Caenorhabditis elegans C26C6.9 GOLD domain-containing protein

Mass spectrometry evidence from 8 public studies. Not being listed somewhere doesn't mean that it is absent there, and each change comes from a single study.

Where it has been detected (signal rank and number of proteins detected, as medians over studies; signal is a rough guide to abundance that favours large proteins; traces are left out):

- intestine | no. 1500 of 2200 (1 study)
- larva | no. 2100 of 3300 (1 study)
- young adult | no. 2900 of 4900 (1 study)
- whole organism | no. 2800 of 4500 (2 studies, 2300 to 3400)
- whole animal | no. 3300 of 6000 (1 study)

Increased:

- whole daf-2(e1370) mutant Caenorhabditis elegans larvae; L3 larvae (exiting dauer) vs dauer larvae: 11-fold (n=3)

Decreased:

- whole L1 larvae of Caenorhabditis elegans (wild type N2); UV-B (60 mJ/cm2, 6 h) vs mock treatment: 1.8-fold (n=5)
- whole adult C. elegans worms; day 5 vs day 1 of adulthood, wild type: quantified only in WT day 1 (n=4)
- whole adult C. elegans worms; day 15 vs day 1 of adulthood, wild type: quantified only in WT day 1 (n=4)

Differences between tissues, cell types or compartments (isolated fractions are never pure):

- Caenorhabditis elegans; gonad vs intestine, single-worm tissue: quantified only in intestine, 1 worm (n=6)
- Caenorhabditis elegans; gonad vs intestine, tissue pooled from five worms: quantified only in intestine, 5 worms (n=4)